# TurboID-YFP-LTI6b plasma membrane proximity labeling in Arabidopsis rhm1-1 mutant seedlings [1-195 of 390]

The rhm1-1 mutant carries a defect in RHAMNOSE BIOSYNTHESIS 1, which supplies UDP-rhamnose for the pectin rhamnogalacturonan-I in the cell wall. The plasma membrane marker LTI6b, fused to YFP and the biotin ligase TurboID, was expressed in this mutant. Five-day-old seedlings were given biotin to label proteins close to the plasma membrane, and the streptavidin pull-downs were compared with those from untagged rhm1-1 seedlings, which capture endogenous biotinylated and bead-binding proteins.

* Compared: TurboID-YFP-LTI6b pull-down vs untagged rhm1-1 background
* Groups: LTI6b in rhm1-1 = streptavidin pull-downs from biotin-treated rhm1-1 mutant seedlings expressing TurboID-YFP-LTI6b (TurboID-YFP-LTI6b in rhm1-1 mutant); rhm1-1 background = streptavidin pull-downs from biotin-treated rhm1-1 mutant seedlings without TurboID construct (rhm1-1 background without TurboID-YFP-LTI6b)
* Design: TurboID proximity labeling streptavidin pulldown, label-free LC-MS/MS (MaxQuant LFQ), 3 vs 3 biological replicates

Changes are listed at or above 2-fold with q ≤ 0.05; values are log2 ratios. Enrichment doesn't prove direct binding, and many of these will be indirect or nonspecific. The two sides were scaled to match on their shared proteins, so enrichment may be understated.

Of 1571 proteins compared, 390 were enriched.

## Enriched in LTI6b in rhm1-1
* SYP71, Syntaxin-71 [Q9SF29] — +7.7, 3/3 agree, q=9e-05
* PMI1, Protein PLASTID MOVEMENT IMPAIRED 1 [Q9C8E6] — +7.2, 3/3 agree, q=2e-05
* PHOT1, Phototropin-1 [O48963] — +6.7, 3/3 agree, q=1e-05
* AHA11, ATPase 11, plasma membrane-type [Q9LV11] — +6.6, 3/3 agree, q=7e-05
* TMK4, Receptor-like kinase TMK4 [Q9LK43] — +6.5, 3/3 agree, q=0.0002
* At3g50370, unknown protein [AT3G50370] — +6.3, 3/3 agree, q=7e-05
* AT3G50590.1, Transducin/WD40 repeat-like superfamily protein — +6.2, 3/3 agree, q=3e-05
* SR1IP1, BTB/POZ domain-containing protein SR1IP1 [Q66GP0] — +6.2, 3/3 agree, q=2e-05
* CBC2, Serine/threonine-protein kinase 52 [Q9FGB1] — +6.1, 3/3 agree, q=2e-05
* At5g02890, HXXXD-type acyl-transferase family protein [AT5G02890] — +6.1, 3/3 agree, q=3e-05
* CLASP, CLIP-associated protein [Q8RWY6] — +6.0, 3/3 agree, q=3e-05
* ABCG35, ABC transporter G family member 35 [Q7PC86] — +6.0, 3/3 agree, q=0.0007
* IQD32, Protein IQ-DOMAIN 32 [Q9FXI5] — +5.8, 3/3 agree, q=0.0003
* LRR-RLK, Probable leucine-rich repeat receptor-like serine/threonine-protein kinase At3g14840 [C0LGN2] — +5.8, 3/3 agree, q=9e-05
* At1g73460, Protein kinase superfamily protein [AT1G73460] — +5.7, 3/3 agree, q=0.0002
* PIN3, Auxin efflux carrier component 3 [Q9S7Z8] — +5.7, 3/3 agree, q=1e-05
* DRP1E, Phragmoplastin DRP1E [Q9FNX5] — +5.5, 3/3 agree, q=0.0002
* AT4G17140.3, pleckstrin homology (PH) domain-containing protein — +5.5, 3/3 agree, q=0.0002
* KLCR1, Protein KINESIN LIGHT CHAIN-RELATED 1 [O81629] — +5.5, 3/3 agree, q=3e-05
* SPK1, Guanine nucleotide exchange factor SPIKE 1 [Q8SAB7] — +5.5, 3/3 agree, q=0.0002
* XI-1, Myosin-5 [Q39160] — +5.4, 3/3 agree, q=0.0005
* DRP2A, Dynamin-2A [Q9SE83] — +5.3, 3/3 agree, q=2e-05
* HERK1, Receptor-like protein kinase HERK 1 [Q9LX66] — +5.3, 3/3 agree, q=7e-05
* RPT2, Root phototropism protein 2 [Q682S0] — +5.3, 3/3 agree, q=3e-05
* CALS10, Callose synthase 10 [Q9SJM0] — +5.2, 3/3 agree, q=0.002
* PHOT2, Phototropin-2 [P93025] — +5.1, 3/3 agree, q=3e-05
* At1g64500, Glutaredoxin family protein [AT1G64500] — +5.0, 3/3 agree, q=0.0003
* FER, Receptor-like protein kinase FERONIA [Q9SCZ4] — +4.8, 3/3 agree, q=9e-05
* PATL2, Patellin-2 [Q56ZI2] — +4.7, 3/3 agree, q=0.0001
* JAL34, Jacalin-related lectin 34 [O04310] — +4.6, 3/3 agree, q=0.0008
* DRP1C, Phragmoplastin DRP1C [Q8LF21] — +4.6, 3/3 agree, q=2e-05
* DRP2B, Dynamin-2B [Q9LQ55] — +4.5, 3/3 agree, q=2e-05
* XI-2, Myosin-6 [Q9LKB9] — +4.5, 3/3 agree, q=0.0004
* CESA6, Cellulose synthase A catalytic subunit 6 [UDP-forming] [Q94JQ6] — +4.4, 3/3 agree, q=4e-05
* AT2G07360, SH3 domain-containing protein — +4.4, 3/3 agree, q=0.003
* EIF4G, Eukaryotic translation initiation factor 4G [Q76E23] — +4.4, 3/3 agree, q=0.0002
* DRP1A, Phragmoplastin DRP1A [P42697] — +4.3, 3/3 agree, q=3e-05
* PTI11, PTI1-like tyrosine-protein kinase 1 [Q8H1G6] — +4.2, 3/3 agree, q=0.0004
* ABCG36, ABC transporter G family member 36 [Q9XIE2] — +4.2, 3/3 agree, q=2e-05
* SAC9, Probable phosphoinositide phosphatase SAC9 [Q7XZU0] — +4.0, 3/3 agree, q=0.005
* At2g25430, Putative clathrin assembly protein At2g25430 [Q8LF20] — +4.0, 3/3 agree, q=0.0001
* SEC10a, Exocyst complex component SEC10a [X5JA13] — +3.9, 3/3 agree, q=0.0004
* AHA3, ATPase 3, plasma membrane-type [P20431] — +3.8, 3/3 agree, q=0.0002
* CLC2, Clathrin light chain 2 [O04209] — +3.8, 3/3 agree, q=0.0002
* PATL1, Patellin-1 [Q56WK6] — +3.7, 3/3 agree, q=9e-05
* ACA8, Calcium-transporting ATPase 8, plasma membrane-type [Q9LF79] — +3.7, 3/3 agree, q=4e-05
* CESA3, Cellulose synthase A catalytic subunit 3 [UDP-forming] [Q941L0] — +3.6, 3/3 agree, q=0.001
* SEC8, Exocyst complex component SEC8 [Q93YU5] — +3.6, 3/3 agree, q=0.0006
* SEC6, Exocyst complex component SEC6 [Q94AI6] — +3.6, 3/3 agree, q=0.0004
* At5g24710, Transducin/WD40 repeat-like superfamily protein [AT5G24710] — +3.6, 3/3 agree, q=0.0006
* SEC5A, Exocyst complex component SEC5A [Q8S3U9] — +3.5, 3/3 agree, q=6e-05
* ERDJ2A, DnaJ protein ERDJ2A [Q0WT48] — +3.4, 3/3 agree, q=0.003
* PERK1, Proline-rich receptor-like protein kinase PERK1 [Q9LV48] — +3.4, 3/3 agree, q=0.001
* At1g13930, Nodulin-related protein 2 [Q9XI93] — +3.4, 3/3 agree, q=0.0004
* SEC3A/SEC3B, Exocyst complex component SEC3A [Q9SX85] — +3.4, 3/3 agree, q=0.001
* ABCG34, ABC transporter G family member 34 [Q7PC87] — +3.4, 3/3 agree, q=0.0007
* DRP3A, Dynamin-related protein 3A [Q8S944] — +3.3, 3/3 agree, q=0.002
* BCHC2, BEACH domain-containing protein C2 [F4IG73] — +3.3, 3/3 agree, q=0.02
* ABCB4, ABC transporter B family member 4 [O80725] — +3.3, 3/3 agree, q=0.0009
* GC6, Golgin candidate 6 [B0F9L4] — +3.2, 3/3 agree, q=0.0005
* AT1G02080, transcription regulators — +3.2, 3/3 agree, q=0.002
* RKL1, Probable inactive receptor kinase At1g48480 [Q9LP77] — +3.2, 3/3 agree, q=0.002
* BIG, Auxin transport protein BIG [Q9SRU2] — +3.1, 3/3 agree, q=0.005
* VPS18, Vacuolar sorting protein 18 [F4IDS7] — +3.0, 3/3 agree, q=0.004
* XI-K, Myosin-17 [F4K5J1] — +3.0, 3/3 agree, q=0.0004
* AHA1, ATPase 1, plasma membrane-type [P20649] — +3.0, 3/3 agree, q=9e-05
* AHA2, ATPase 2, plasma membrane-type [P19456] — +3.0, 3/3 agree, q=0.0006
* ABCB19, ABC transporter B family member 19 [Q9LJX0] — +3.0, 3/3 agree, q=0.006
* ABCG11, ABC transporter G family member 11 [Q8RXN0] — +3.0, 3/3 agree, q=0.02
* CLB, Calcium-dependent lipid-binding protein [Q9LEX1] — +2.9, 3/3 agree, q=0.0004
* PI4KA1, Phosphatidylinositol 4-kinase alpha 1 [Q9SXA1] — +2.9, 3/3 agree, q=0.009
* SH3P2, SH3 domain-containing protein 2 [Q8VWF1] — +2.9, 3/3 agree, q=0.0004
* DRP3B, Dynamin-related protein 3B [Q8LFT2] — +2.9, 3/3 agree, q=0.003
* CIP7, COP1-interacting protein 7 [O80386] — +2.9, 3/3 agree, q=0.005
* At2g20760, Clathrin light chain 1 [Q9SKU1] — +2.9, 3/3 agree, q=0.0002
* ALPHAC-AD, AP-2 complex subunit alpha-2 [Q8LPK4] — +2.9, 3/3 agree, q=0.003
* ABCG12, ABC transporter G family member 12 [Q9C8K2] — +2.8, 3/3 agree, q=0.001
* BGLU21, Beta-glucosidase 21 [Q9C525] — +2.8, 3/3 agree, q=0.0005
* BIG3, Brefeldin A-inhibited guanine nucleotide-exchange protein 3 [Q9LPC5] — +2.8, 3/3 agree, q=0.03
* CSI1, Protein CELLULOSE SYNTHASE INTERACTIVE 1 [F4IIM1] — +2.8, 3/3 agree, q=0.04
* PATROL1, Protein unc-13 homolog [Q8RX56] — +2.7, 3/3 agree, q=0.001
* CPK21, Calcium-dependent protein kinase 21 [Q9ZSA2] — +2.7, 3/3 agree, q=0.0005
* RH26, DEAD-box ATP-dependent RNA helicase 26 [Q9FNM7] — +2.7, 3/3 agree, q=0.0002
* TRN1, Transportin-1 [Q8H0U4] — +2.7, 2/2 agree, q=0.01
* KIN14A, Kinesin-like protein KIN-14A [Q9LX99] — +2.6, 3/3 agree, q=0.002
* BAG7, BAG family molecular chaperone regulator 7 [Q9LVA0] — +2.6, 3/3 agree, q=0.0007
* OSCA3.1, Hyperosmolality-gated Ca2+ permeable channel 3.1 [Q9C8G5] — +2.6, 3/3 agree, q=0.03
* CHR11, ISWI chromatin-remodeling complex ATPase CHR11 [Q8RWY3] — +2.6, 3/3 agree, q=0.001
* VPS52, Vacuolar protein sorting-associated protein 52 A [Q94KD3] — +2.6, 3/3 agree, q=0.003
* TPLATE, Protein TPLATE [F4J8D3] — +2.5, 3/3 agree, q=0.007
* BGLU23, Beta-glucosidase 23 [Q9SR37] — +2.5, 3/3 agree, q=0.0005
* RH14, DEAD-box ATP-dependent RNA helicase 14 [Q8H136] — +2.4, 3/3 agree, q=0.005
* At4g27585, SPFH/Band 7/PHB domain-containing membrane-associated protein family [AT4G27585] — +2.4, 3/3 agree, q=0.001
* PTI12, PTI1-like tyrosine-protein kinase 2 [O49339] — +2.4, 3/3 agree, q=0.01
* REC3, Protein REDUCED CHLOROPLAST COVERAGE 3 [F4HZK4] — +2.4, 3/3 agree, q=0.008
* CHC1, Clathrin heavy chain 1 [Q0WNJ6] — +2.4, 3/3 agree, q=0.0007
* RH39, DEAD-box ATP-dependent RNA helicase 39 [Q56X76] — +2.3, 3/3 agree, q=0.002

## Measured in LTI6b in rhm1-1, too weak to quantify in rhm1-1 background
* HOP1, Hsp70-Hsp90 organizing protein 1 [Q9LNB6] — 3/3 replicates
* SYP132, Syntaxin-132 [Q8VZU2] — 3/3 replicates
* At1g65010, Putative WEB family protein At1g65010, chloroplastic [F4I8B9] — 3/3 replicates
* At3g61260, Uncharacterized protein At3g61260 [Q9M2D8] — 3/3 replicates
* DBP, Remorin [O80837] — 3/3 replicates
* SOK3, Protein SOSEKI 3 [Q8GYT8] — 3/3 replicates
* At1g10140, At1g10140 [AT1G10140] — 3/3 replicates
* At5g64850, FUNCTIONS IN: molecular_function unknown [AT5G64850] — 3/3 replicates
* MSL9, Mechanosensitive ion channel protein 9 [Q84M97] — 3/3 replicates
* LRK10L-1.1, LEAF RUST 10 DISEASE-RESISTANCE LOCUS RECEPTOR-LIKE PROTEIN KINASE-like 1.1 [Q9C6K9] — 3/3 replicates
* WEB1, Protein WEAK CHLOROPLAST MOVEMENT UNDER BLUE LIGHT 1 [O48724] — 3/3 replicates
* OBAP1A, Oil body-associated protein 1A [Q9ZVY7] — 3/3 replicates
* PMI2, Protein PLASTID MOVEMENT IMPAIRED 2 [Q9C9N6] — 3/3 replicates
* PAL1, Phenylalanine ammonia-lyase 1 [P35510] — 3/3 replicates
* PATL3, Patellin-3 [Q56Z59] — 3/3 replicates
* RPT3, Root phototropism protein 3 [Q9FMF5] — 3/3 replicates
* PSI3, Protein PSK SIMULATOR 3 [P0DO24] — 3/3 replicates
* SCAMP3, Secretory carrier-associated membrane protein 3 [Q9M5P2] — 3/3 replicates
* At3g48200, unknown protein [AT3G48200] — 3/3 replicates
* FPP4, Filament-like plant protein 4 [Q0WSY2] — 3/3 replicates
* At1g11330, G-type lectin S-receptor-like serine/threonine-protein kinase At1g11330 [Q9SXB8] — 3/3 replicates
* AT3G63260, Protein kinase superfamily protein — 3/3 replicates
* JAL33, Jacalin-related lectin 33 [O04311] — 3/3 replicates
* At4g32285, Probable clathrin assembly protein At4g32285 [Q8S9J8] — 3/3 replicates
* RIN4, RPM1-interacting protein 4 [Q8GYN5] — 3/3 replicates
* PCAP1, Plasma membrane-associated cation-binding protein 1 [Q96262] — 3/3 replicates
* At1g16860, Uncharacterized membrane protein At1g16860 [Q9FZ45] — 3/3 replicates
* HPCA1, Leucine-rich repeat receptor protein kinase HPCA1 [Q8GZ99] — 3/3 replicates
* MSL6, Mechanosensitive ion channel protein 6 [Q9SYM1] — 3/3 replicates
* OBAP2A, Oil body-associated protein 2A [Q941A4] — 3/3 replicates
* PKS2, Protein PHYTOCHROME KINASE SUBSTRATE 2 [Q9M9T4] — 3/3 replicates
* PBL16, Probable serine/threonine-protein kinase PBL16 [Q9FM85] — 3/3 replicates
* At5g14720, Protein kinase superfamily protein [AT5G14720] — 3/3 replicates
* At5g16730, WEB family protein At5g16730, chloroplastic [Q9LFE4] — 3/3 replicates
* AT1G78880.1, Ubiquitin-specific protease family C19-related protein — 3/3 replicates
* NPSN13, Novel plant SNARE 13 [Q9LRP1] — 3/3 replicates
* FPP6, Filament-like plant protein 6 [Q9C698] — 3/3 replicates
* STP13, Sugar transport protein 13 [Q94AZ2] — 3/3 replicates
* At5g60050, BTB/POZ domain-containing protein At5g60050 [Q9LVG9] — 3/3 replicates
* At2g30930, unknown protein [AT2G30930] — 3/3 replicates
* AT5G03660, Family of unknown function (DUF662) — 3/3 replicates
* AT3G01860, unknown protein — 3/3 replicates
* KIN5D, Kinesin-like protein KIN-5D [Q9LZU5] — 3/3 replicates
* At1g23220, Dynein light chain type 1 family protein [AT1G23220] — 3/3 replicates
* PIP5K9, Phosphatidylinositol 4-phosphate 5-kinase 9 [Q8L850] — 3/3 replicates
* At5g09960, FUNCTIONS IN: molecular_function unknown [AT5G09960] — 3/3 replicates
* NOI4, Protein NOI4 [O22633] — 3/3 replicates
* NIT3, Nitrilase 3 [P46010] — 3/3 replicates
* XBAT35, Putative E3 ubiquitin-protein ligase XBAT35 [Q4FE47] — 3/3 replicates
* AT1G21630, Calcium-binding EF hand family protein — 3/3 replicates
* UGT80A2, Sterol 3-beta-glucosyltransferase UGT80A2 [Q9M8Z7] — 3/3 replicates
* At1g11300, G-type lectin S-receptor-like serine/threonine-protein kinase At1g11300 [Q9SXB4] — 3/3 replicates
* AT2G02170, Remorin family protein — 3/3 replicates
* AT1G67590, Remorin family protein — 3/3 replicates
* At1g22060, LOCATED IN: vacuole [AT1G22060] — 3/3 replicates
* At1g06840, Probable LRR receptor-like serine/threonine-protein kinase At1g06840 [C0LGD7] — 3/3 replicates
* At2g44230, Plant protein of unknown function (DUF946) [AT2G44230] — 3/3 replicates
* M3KE1, MAP3K epsilon protein kinase 1 [Q9LJD8] — 3/3 replicates
* BSK5, Serine/threonine-protein kinase BSK5 [Q9FIL1] — 3/3 replicates
* CBC1, Serine/threonine-protein kinase 54 [Q9SSA4] — 3/3 replicates
* AGD14, Probable ADP-ribosylation factor GTPase-activating protein AGD14 [Q8RXE7] — 3/3 replicates
* PLDDELTA, Phospholipase D delta [Q9C5Y0] — 3/3 replicates
* SCAMP4, Secretory carrier-associated membrane protein 4 [Q9C6X2] — 3/3 replicates
* At4g33945, ARM repeat superfamily protein [AT4G33945] — 3/3 replicates
* At5g47540, Putative MO25-like protein At5g47540 [Q9FGK3] — 3/3 replicates
* PIN4, Auxin efflux carrier component 4 [Q8RWZ6] — 3/3 replicates
* MSL4, Mechanosensitive ion channel protein 4 [Q9LPG3] — 3/3 replicates
* CIPK24, CBL-interacting serine/threonine-protein kinase 24 [Q9LDI3] — 3/3 replicates
* AHA4, ATPase 4, plasma membrane-type [Q9SU58] — 3/3 replicates
* CPK1, Calcium-dependent protein kinase 1 [Q06850] — 3/3 replicates
* CRK1, CDPK-related kinase 1 [O80673] — 3/3 replicates
* AT3G17750.1, Protein kinase superfamily protein — 3/3 replicates
* At3g52920, Family of unknown function (DUF662) [AT3G52920] — 3/3 replicates
* CNGC1, Cyclic nucleotide-gated ion channel 1 [O65717] — 3/3 replicates
* AT1G05960, ARM repeat superfamily protein — 3/3 replicates
* AT5G54100.1, SPFH/Band 7/PHB domain-containing membrane-associated protein family — 3/3 replicates
* NPSN11, Novel plant SNARE 11 [Q944A9] — 3/3 replicates
* CHUP1, Protein CHUP1, chloroplastic [Q9LI74] — 3/3 replicates
* At3g05900, neurofilament protein-related [AT3G05900] — 3/3 replicates
* At5g58950, Protein kinase superfamily protein [AT5G58950] — 3/3 replicates
* At4g14200, Pentatricopeptide repeat (PPR) superfamily protein [AT4G14200] — 3/3 replicates
* At1g63850, BTB/POZ domain-containing protein At1g63850 [Q9CAJ9] — 3/3 replicates
* At4g18820, Protein STICHEL-like 3 [F4JRP0] — 3/3 replicates
* PKS4, Protein PHYTOCHROME KINASE SUBSTRATE 4 [Q9FYE2] — 3/3 replicates
* At1g69160, Protein BIG GRAIN 1-like E [Q93Z37] — 3/3 replicates
* GRF4, 14-3-3-like protein GF14 phi [P46077] — 3/3 replicates
* At1g30440, BTB/POZ domain-containing protein At1g30440 [Q9S9Q9] — 3/3 replicates
* At1g53430, Probable LRR receptor-like serine/threonine-protein kinase At1g53430 [C0LGG8] — 3/3 replicates
* AT4G39680, SAP domain-containing protein — 3/3 replicates
* AT2G14835, RING/U-box superfamily protein — 3/3 replicates
* AT1G18660, zinc finger (C3HC4-type RING finger) family protein — 3/3 replicates
* AT4G14350.2, AGC (cAMP-dependent, cGMP-dependent and protein kinase C) kinase family protein — 3/3 replicates
* CML13, Probable calcium-binding protein CML13 [Q94AZ4] — 3/3 replicates
* RZ1C, Glycine-rich RNA-binding protein RZ1C [Q8RWN5] — 3/3 replicates
* At5g57460, unknown protein [AT5G57460] — 3/3 replicates
* IQD28, Protein IQ-DOMAIN 28 [Q8GZ87] — 3/3 replicates
* ACA10, Calcium-transporting ATPase 10, plasma membrane-type [Q9SZR1] — 3/3 replicates
* CXE11, Probable carboxylesterase 11 [Q9LK21] — 3/3 replicates

Enriched proteins include plasma membrane H+-ATPases (AHA11, AHA3), receptor-like kinases such as TMK4 and HERK1, the auxin carrier PIN3, callose synthase 10, aquaporin PIP2-3, remorins and trafficking proteins such as syntaxins and dynamins. Several oleosins are also enriched; oil bodies persist in young seedlings, so these may reflect contact with or labeling near lipid droplets rather than true plasma membrane residents.